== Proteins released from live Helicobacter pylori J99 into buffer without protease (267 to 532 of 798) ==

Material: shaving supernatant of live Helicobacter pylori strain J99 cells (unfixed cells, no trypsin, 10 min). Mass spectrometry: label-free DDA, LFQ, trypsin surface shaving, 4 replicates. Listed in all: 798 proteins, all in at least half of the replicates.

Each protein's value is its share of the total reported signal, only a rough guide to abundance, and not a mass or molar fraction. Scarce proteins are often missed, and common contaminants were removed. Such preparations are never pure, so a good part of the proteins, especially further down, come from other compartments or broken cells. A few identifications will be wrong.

jhp_0966 (Putative): 0.047%; ureG (Urease accessory protein UreG): 0.045%; ribC (Riboflavin synthase): 0.045%; jhp_0305 (Putative): 0.045%; pyrH (Uridylate kinase): 0.044%; jhp_0843 (Basal-body rod modification protein FlgD): 0.044%; hslU (ATP-dependent protease ATPase subunit HslU): 0.044%; jhp_0217 (UPF0323 lipoprotein jhp_0217): 0.044%; gmhD (ADP-L-GLYCERO-D-MANNOHEPTOSE-6-EPIMERASE): 0.044%; jhp_0649 (Outer membrane protein): 0.044%; cagD (Cag island protein): 0.044%.
jhp_0190 (Putative): 0.043%; lon (Lon protease): 0.043%; cheV_3 (Chemotaxis protein): 0.043%; jhp_0816 (Putative): 0.043%; manC (mannose-1-phosphate guanylyltransferase): 0.042%; rpoZ (DNA-directed RNA polymerase subunit omega): 0.042%; speA (Arginine decarboxylase): 0.042%; nspC (Carboxynorspermidine/carboxyspermidine decarboxylase): 0.041%; rnj (Ribonuclease J): 0.04%; ureH (Urease accessory protein UreH): 0.04%; dnaJ_1 (Co-chaperone with DnaK): 0.039%.
apt (Adenine phosphoribosyltransferase): 0.039%; jhp_0604 (Putative): 0.038%; jhp_0628 (Putative): 0.038%; cpdB (2',3'-CYCLIC-NUCLEOTIDE 2'-PHOSPHODIESTERASE): 0.038%; tolB (Tol-Pal system protein TolB): 0.038%; jhp_0568 (AMINOTRANSFERASE): 0.037%; jhp_0688 (FLAGELLIN PROTEIN): 0.037%; jhp_0041 (Carbamoyltransferase): 0.037%; glyS (Glycine--tRNA ligase beta subunit): 0.037%; dcd (dCTP deaminase): 0.037%; metK (S-adenosylmethionine synthase): 0.036%.
rpsL (Small ribosomal subunit protein uS12): 0.036%; gdhA (NADP-specific glutamate dehydrogenase): 0.036%; valS (Valine--tRNA ligase): 0.036%; polA (DNA polymerase I): 0.035%; nnr (Bifunctional NAD(P)H-hydrate repair enzyme Nnr): 0.035%; nuoF (NADH oxidoreductase I): 0.035%; jhp_0973 (Putative): 0.035%; rocF (Arginase): 0.035%; rpsB (Small ribosomal subunit protein uS2): 0.035%; jhp_0694 (Putative): 0.035%; pyrG (CTP synthase): 0.034%.
gltX1 (Glutamate--tRNA ligase 1): 0.033%; hcpE (Putative beta-lactamase HcpE): 0.033%; dut (Deoxyuridine 5'-triphosphate nucleotidohydrolase): 0.032%; jhp_0262 (Ferredoxin): 0.032%; cagF (Cag island protein): 0.032%; jhp_0755 (Putative): 0.032%; nrdB (Ribonucleoside-diphosphate reductase subunit beta): 0.031%; czcB_1 (Cation efflux system protein): 0.031%; sdaA (L-serine dehydratase): 0.031%; glmS (Glutamine--fructose-6-phosphate aminotransferase [isomerizing]): 0.03%; hemC (Porphobilinogen deaminase): 0.03%.
jhp_1103 (Outer membrane function): 0.03%; moeA (Molybdopterin molybdenumtransferase): 0.03%; hypE (HYDROGENASE EXPRESSION/FORMATION PROTEIN): 0.03%; rplT (Large ribosomal subunit protein bL20): 0.029%; rpsQ (Small ribosomal subunit protein uS17): 0.029%; jhp_0212 (Outer membrane protein): 0.029%; jhp_0227 (Putative): 0.029%; rpsI (Small ribosomal subunit protein uS9): 0.029%; trhP (tRNA hydroxylation protein P): 0.029%; pnp (Polyribonucleotide nucleotidyltransferase): 0.029%; rplN (Large ribosomal subunit protein uL14): 0.029%.
rpoD (RNA polymerase sigma factor RpoD): 0.028%; galE (UDP-glucose 4-epimerase): 0.028%; folP (dihydropteroate synthase): 0.028%; nusG (Transcription termination/antitermination protein NusG): 0.028%; guaC (GMP reductase): 0.027%; hopA (Outer membrane protein/porin): 0.027%; rpsR (Small ribosomal subunit protein bS18): 0.027%; mnmG (tRNA uridine 5-carboxymethylaminomethyl modification enzyme MnmG): 0.027%; glmM (Phosphoglucosamine mutase): 0.027%; mnmA (tRNA-specific 2-thiouridylase MnmA): 0.027%; gyrA (DNA gyrase subunit A): 0.026%.
jhp_0573 (Putative): 0.026%; rpmA (Large ribosomal subunit protein bL27): 0.026%; ispH (4-hydroxy-3-methylbut-2-enyl diphosphate reductase): 0.026%; jhp_0290 (Putative): 0.026%; glyQ (Glycine--tRNA ligase alpha subunit): 0.025%; aroA (3-phosphoshikimate 1-carboxyvinyltransferase): 0.025%; jhp_0074 (Putative): 0.025%; gmhA (Phosphoheptose isomerase): 0.025%; ureF (Urease accessory protein UreF): 0.025%; rplW (Large ribosomal subunit protein uL23): 0.025%; infB (Translation initiation factor IF-2): 0.025%.
hpaA (Neuraminyllactose-binding hemagglutinin): 0.025%; trpA (Tryptophan synthase alpha chain): 0.025%; aroC (Chorismate synthase): 0.024%; flaB (Flagellin B): 0.024%; jhp_0346 (Putative): 0.024%; fliD (Flagellar hook-associated protein 2): 0.024%; jhp_0698 (5-formyltetrahydrofolate cyclo-ligase): 0.024%, detected in 3 of 4; jhp_0403 (TRANSCRIPTIONAL REGULATOR): 0.024%; ilvE (Branched-chain-amino-acid aminotransferase): 0.024%; ilvC (Ketol-acid reductoisomerase (NADP(+))): 0.024%; dnaE (DNA polymerase III subunit alpha): 0.024%.
alaS (Alanine--tRNA ligase): 0.023%; hisS (Histidine--tRNA ligase): 0.023%; hemB (Delta-aminolevulinic acid dehydratase): 0.023%; rpsH (Small ribosomal subunit protein uS8): 0.023%; jhp_1324 (Uncharacterized protein jhp_1324): 0.022%; babB (Outer membrane protein-adhesin): 0.022%; rpsO (Small ribosomal subunit protein uS15): 0.022%; trpC (Tryptophan biosynthesis protein TrpCF): 0.022%; clpX (ATP-dependent Clp protease ATP-binding subunit ClpX): 0.022%; infA (Translation initiation factor IF-1): 0.022%; panC (Pantothenate synthetase): 0.022%.
fliH (Flagellar assembly protein FliH): 0.022%; jhp_0543 (Putative): 0.022%; ribB (3,4-dihydroxy-2-butanone 4-phosphate synthase): 0.022%; nusA (Transcription termination/antitermination protein NusA): 0.021%; jhp_0457 (Putative): 0.021%; selA (L-seryl-tRNA(Sec) selenium transferase): 0.021%; jhp_0447 (Uncharacterized protein jhp_0447): 0.021%; rpsE (Small ribosomal subunit protein uS5): 0.021%; fliW2 (Flagellar assembly factor FliW 2): 0.02%; rpmG (Large ribosomal subunit protein bL33): 0.02%; cysS (Cysteine--tRNA ligase): 0.02%.
jhp_0590 (LYTIC MUREIN TRANSGLYCOSYLASE): 0.02%; jhp_1077 (Putative): 0.02%; mrp (Iron-sulfur cluster carrier protein): 0.02%; neuB (Pseudaminic acid synthase): 0.02%; parB (Probable chromosome-partitioning protein ParB): 0.02%; jhp_1054 (Outer membrane protein): 0.02%; thiM (Hydroxyethylthiazole kinase): 0.019%; jhp_0960 (UPF0150 protein jhp_0960): 0.019%; gmd (GDP-mannose 4,6-dehydratase): 0.019%; carB (Carbamoyl phosphate synthase large chain): 0.019%; jhp_0395 (Putative): 0.019%.
rplV (Large ribosomal subunit protein uL22): 0.019%; pyrF (Orotidine 5'-phosphate decarboxylase): 0.019%; jhp_1364 (TYPE II RESTRICTION ENZYME): 0.019%; jhp_0572 (Putative): 0.019%; gyrB (DNA gyrase subunit B): 0.019%; rimP (Ribosome maturation factor RimP): 0.019%; jhp_1157 (Putative): 0.019%; cheV_2 (Chemotaxis protein): 0.018%; ispB (OCTAPRENYL-DIPHOSPHATE SYNTHASE): 0.018%; tyrS (Tyrosine--tRNA ligase): 0.018%; jhp_1053 (Putative): 0.018%.
hldE (Bifunctional protein HldE): 0.018%; mfd (Transcription-repair-coupling factor): 0.018%, detected in 2 of 4; infC (Translation initiation factor IF-3): 0.018%; queF (NADPH-dependent 7-cyano-7-deazaguanine reductase): 0.018%; jhp_0788 (Putative): 0.018%; mqnE (Aminodeoxyfutalosine synthase): 0.018%; jhp_0749 (Putative): 0.018%; jhp_0127 (Putative): 0.017%; fcl (GDP-L-fucose synthase): 0.017%; obg (GTPase Obg): 0.017%; cysM (Cysteine synthase): 0.016%.
dxs (1-deoxy-D-xylulose-5-phosphate synthase): 0.016%; ddl (D-alanine--D-alanine ligase): 0.016%; rqcP (RQC P-site tRNA stabilizing factor): 0.016%; jhp_1246 (Putative): 0.016%; jhp_0879 (RutC family protein jhp_0879): 0.016%; ctkA (Serine/threonine-protein kinase CtkA): 0.016%; plsX (Phosphate acyltransferase): 0.015%; rpe (Ribulose-phosphate 3-epimerase): 0.015%; jhp_1413 (Putative): 0.015%; rplM (Large ribosomal subunit protein uL13): 0.015%; trpD (Anthranilate phosphoribosyltransferase): 0.015%.
galU (UTP--glucose-1-phosphate uridylyltransferase): 0.015%; deaD (DEAD-box ATP-dependent RNA helicase RhpA): 0.014%; pgi (Glucose-6-phosphate isomerase): 0.014%; purB (Adenylosuccinate lyase): 0.014%; jhp_0934 (Putative): 0.014%; jhp_0585 (3-HYDROXYACID DEHYDROGENASE): 0.014%; jhp_0421 (Putative): 0.014%; jhp_1023 (Oxidoreductase): 0.014%; nuoI (NADH-quinone oxidoreductase subunit I): 0.013%; lysA (Diaminopimelate decarboxylase): 0.013%; jhp_0812 (Putative): 0.013%.
topA (DNA topoisomerase 1): 0.013%; pdxA (4-hydroxythreonine-4-phosphate dehydrogenase): 0.013%; JHP1365 (site-specific DNA-methyltransferase (adenine-specific)): 0.013%; alr (Alanine racemase): 0.013%; hypA (Hydrogenase maturation factor HypA): 0.013%; pyrE (Orotate phosphoribosyltransferase): 0.013%; rpsC (Small ribosomal subunit protein uS3): 0.013%; dnaB (Replicative DNA helicase DnaB): 0.013%; frdB (Fumarate reductase iron-sulfur subunit): 0.013%; dppA (PERIPLASMIC DIPEPTIDE TRANSPORT SUBSTRATE-BINDING PROTEIN): 0.013%; xseB (Exodeoxyribonuclease 7 small subunit): 0.012%.
jhp_0778 (UDP-N-acetylglucosamine 4,6-dehydratase): 0.012%; rplP (Large ribosomal subunit protein uL16): 0.012%; cheW (Histidine kinase-MCP coupling protein): 0.012%; mqo (Malate:quinone oxidoreductase): 0.012%; hsdR_3 (Type I restriction enzyme endonuclease subunit): 0.012%; jhp_1481 (Putative): 0.012%; jhp_0031 (Nucleoid-associated protein jhp_0031): 0.012%; jhp_0289 (Putative): 0.012%; jhp_0173 (Putative): 0.012%; gapA (Glyceraldehyde-3-phosphate dehydrogenase): 0.011%; jhp_0789 (Probable ATP-binding protein YbiT): 0.011%.
glcD (Glycolate oxidase): 0.011%; prs (Ribose-phosphate pyrophosphokinase): 0.011%; nuoC (NADH-quinone oxidoreductase): 0.011%; rimM (Ribosome maturation factor RimM): 0.011%; dld (D-lactate dehydrogenase (cytochrome)): 0.011%; jhp_0152 (TRANSCRIPTIONAL REGULATOR): 0.011%; deoB (Phosphopentomutase): 0.011%; jhp_0775 (Putative): 0.011%; gpsA (Glycerol-3-phosphate dehydrogenase [NAD(P)+]): 0.01%; jhp_0667 (Putative): 0.01%; jhp_1161 (Nucleoside triphosphate pyrophosphatase): 0.0098%.
engB (Probable GTP-binding protein EngB): 0.0098%; hyaB (Hydrogenase, large subunit): 0.0098%; prfB (Peptide chain release factor 2): 0.0098%; jhp_0985 (Uncharacterized protein jhp_0985): 0.0098%; hsdM_3 (site-specific DNA-methyltransferase (adenine-specific)): 0.0098%; tgt (Queuine tRNA-ribosyltransferase): 0.0097%; virB11_1 (Cag island protein, DNA transfer protein): 0.0097%; trpE (Anthranilate synthase component 1): 0.0097%; mqnC (Cyclic dehypoxanthine futalosine synthase): 0.0094%; coaX (Type III pantothenate kinase): 0.0094%; jhp_0095 (Methyl-accepting chemotaxis protein (MCP)): 0.0094%.
jhp_0581 (Outer membrane protein): 0.0093%, detected in 2 of 4; jhp_0890 (Uncharacterized RNA pseudouridine synthase jhp_0890): 0.0092%; pgbA (Plasminogen-binding protein PgbA): 0.0092%; jhp_0172 (Putative): 0.0092%; trmB (tRNA (guanine-N(7)-)-methyltransferase): 0.0092%; dapF (Diaminopimelate epimerase): 0.0092%; ispG (4-hydroxy-3-methylbut-2-en-1-yl diphosphate synthase (flavodoxin)): 0.009%; purA (Adenylosuccinate synthetase): 0.009%; rpsK (Small ribosomal subunit protein uS11): 0.0089%; jhp_0204 (Putative): 0.0089%; cdh (CDP-diacylglycerol pyrophosphatase): 0.0088%.
rho (Transcription termination factor Rho): 0.0088%; rsmI (Ribosomal RNA small subunit methyltransferase I): 0.0088%; ureE (Urease accessory protein UreE): 0.0087%; jhp_1067 (Putative): 0.0087%; purU (Formyltetrahydrofolate deformylase): 0.0086%; jhp_0976 (AMINOTRANSFERASE): 0.0086%; folD (Bifunctional protein FolD): 0.0085%; accA (Acetyl-coenzyme A carboxylase carboxyl transferase subunit alpha): 0.0084%; jhp_1257 (Putative nickel-responsive regulator): 0.0084%; pyrC (Dihydroorotase): 0.0083%; orf8 (Cag island protein): 0.0082%.
nuoD (NADH-quinone oxidoreductase subunit D): 0.0081%; jhp_0643 (TRANSCRIPTIONAL REGULATOR): 0.0081%; gpt (XANTHINE-GUANINE PHOSPHORIBOSYLTRANSFERASE): 0.0079%; jhp_1207 (TRANSCRIPTIONAL REGULATOR): 0.0079%; jhp_0662 (Outer membrane protein): 0.0078%; carA (Carbamoyl phosphate synthase small chain): 0.0078%; jhp_1070 (Putative): 0.0077%; ansA (Probable L-asparaginase): 0.0077%; ispDF (Bifunctional enzyme IspD/IspF): 0.0077%; nadA (Quinolinate synthase): 0.0076%; jhp_1108 (Putative): 0.0076%.
jhp_1385 (Putative): 0.0075%; queD (6-carboxy-5,6,7,8-tetrahydropterin synthase): 0.0074%; map (Methionine aminopeptidase): 0.0074%; lolA (Outer-membrane lipoprotein carrier protein): 0.0074%; ubiX (Flavin prenyltransferase UbiX): 0.0073%; cagT (CAG pathogenicity island protein 12): 0.0072%, detected in 3 of 4; proC (Pyrroline-5-carboxylate reductase): 0.0072%; ybgC (Acyl-CoA thioesterase YbgC): 0.0072%; jhp_0394 (Flagellar motor switch protein FliN): 0.0072%; jhp_1418 (Putative): 0.0071%; bioA (Adenosylmethionine-8-amino-7-oxononanoate aminotransferase): 0.007%.
murD (UDP-N-acetylmuramoylalanine--D-glutamate ligase): 0.007%; dfp (Coenzyme A biosynthesis bifunctional protein CoaBC): 0.0069%.